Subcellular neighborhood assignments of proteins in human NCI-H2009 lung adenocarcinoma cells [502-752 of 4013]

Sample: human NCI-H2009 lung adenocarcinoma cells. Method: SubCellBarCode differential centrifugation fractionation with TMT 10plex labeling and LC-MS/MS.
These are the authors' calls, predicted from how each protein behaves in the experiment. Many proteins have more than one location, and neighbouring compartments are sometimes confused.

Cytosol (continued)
  MAPK13
  MAPK7
  MAPK8IP3
  MAPK9
  MAPKAP1
  MARCKS
  MARK1
  MARK3
  MAST3
  MAST4
  MAT2A
  MAT2B
  MCC
  MCF2L
  MCRIP2
  MELK	UniProt gives cell membrane
  MGLL
  MGMT	UniProt gives nucleus
  MIB2
  MID1IP1
  MIF
  MIF4GD
  MINDY3	UniProt gives nucleus
  MINK1
  MLST8
  MOB3B
  MOB4
  MON2	UniProt gives early endosome membrane
  MPP1	UniProt gives cell membrane and cell projection
  MRFAP1L1
  MSN
  MSRA
  MTMR1
  MTMR9
  MTOR
  MTPN
  MTRR
  MVD
  MYH10	UniProt gives cell projection and lamellipodium
  MYH14
  MYH9
  MYL12A
  MYL12B
  MYL6
  MYL6B
  MYL9
  MYO1E
  MYO3B
  MYO5A
  MYO6
  MYO9A
  MZT1
  MZT2A
  MZT2B
  N4BP2
  NAA38
  NACA
  NAE1	UniProt gives cell membrane
  NAMPT
  NANS
  NAPB	UniProt gives membrane
  NAPG	UniProt gives membrane and Golgi
  NAPRT
  NAV2	UniProt gives nucleus
  NBDY
  NBEA
  NCALD
  NCKAP1	UniProt gives cell membrane and cell projection
  NCOA7	UniProt gives nucleus
  NDC80	UniProt gives nucleus and chromosome
  NDRG4
  NEDD4L
  NEK5	UniProt gives cell projection and cilium
  NF1	UniProt gives nucleus and nucleolus
  NFATC3
  NHEJ1	UniProt gives nucleus and chromosome
  NHSL1
  NLRC5
  NMD3
  NMT1
  NPRL2	UniProt gives lysosome
  NPRL3	UniProt gives lysosome
  NRBP1
  NSFL1C
  NUB1	UniProt gives nucleus
  NUDCD2
  OARD1	UniProt gives nucleus and nucleoplasm
  OAS3
  ODC1
  OGFR
  OGFRL1
  OLFML3	UniProt gives secreted
  OSBP
  OSBP2
  OSBPL7
  OTUD4
  OTUD7B
  PADI1
  PALMD
  PANK1
  PANK2
  PAPSS2
  PARD3
  PARP10
  PARP3
  PATL1
  PAWR
  PCNA	UniProt gives nucleus
  PDAP1
  PDCD2	UniProt gives nucleus
  PDCL3
  PDE4DIP
  PEG10
  PELI1	UniProt gives chromosome
  PER1
  PER3
  PFAS
  PFDN2
  PFKFB2
  PFKFB4
  PFN2
  PGM1
  PGM2
  PGM3
  PGP
  PHKA1	UniProt gives cell membrane
  PHKA2	UniProt gives cell membrane
  PHKB	UniProt gives cell membrane
  PHKG2
  PHLDA1
  PHLDB2
  PHLDB3
  PICK1
  PIKFYVE
  PIN1
  PIP4K2A
  PIP4K2B
  PLA2G16
  PLA2G4A
  PLCD1
  PLCL2
  PLEKHA2
  PLEKHA3	UniProt gives Golgi
  PLEKHH1
  PLEKHO2
  PLIN3
  PM20D2
  POLR2M	UniProt gives nucleus
  POTEI
  PPFIA1
  PPFIBP1
  PPM1E
  PPM1H
  PPME1
  PPP1R12A
  PPP1R12B
  PPP1R12C
  PPP1R13L
  PPP1R14A
  PPP1R2
  PPP2CB
  PPP2R3C
  PPP2R5C	UniProt gives nucleus and chromosome
  PPP3CA
  PRAG1
  PRICKLE1
  PRKAR2B
  PRKD1
  PRKD2
  PRKD3
  PROSER2
  PRRC1
  PSMA1
  PSMA3
  PSMA4
  PSMA5
  PSMA6
  PSMA7
  PSMB1
  PSMB10
  PSMB2
  PSMB3
  PSMB4
  PSMB5
  PSMB7
  PSMB8
  PSMC1
  PSMC2
  PSMC3
  PSMC4
  PSMC5
  PSMC6
  PSMD1
  PSMD11
  PSMD12
  PSMD13
  PSMD14
  PSMD2
  PSMD3
  PSMD4
  PSMD5
  PSMD6
  PSMD7
  PSMD8
  PSMG1
  PSMG2	UniProt gives nucleus
  PSMG4
  PSPH
  PTAR1
  PTER
  PTGES3
  PTRHD1
  PYCARD
  PYROXD1
  R3HCC1
  R3HDM2	UniProt gives nucleus
  RAB3GAP1
  RAB3GAP2
  RAB9B
  RABEP2
  RABEPK
  RABGAP1
  RABGEF1
  RABGGTA
  RAD23A	UniProt gives nucleus
  RAD23B
  RAF1
  RALBP1
  RALGAPA1
  RALGAPA2
  RALGAPB
  RAP1GDS1
  RAPGEF1	UniProt gives early endosome
  RAPGEF6
  RASAL1
  RASSF3
  RASSF4
  RASSF7
  RCBTB1	UniProt gives nucleus
  REPS1	UniProt gives membrane and clathrin-coated pit
  REXO2
  RGL2
  RGS10
  RGS3
  RGS5
  RIC1
  RIC8B
  RICTOR	UniProt gives cell membrane and endoplasmic reticulum
  RILP
  RIN1
  RIPOR1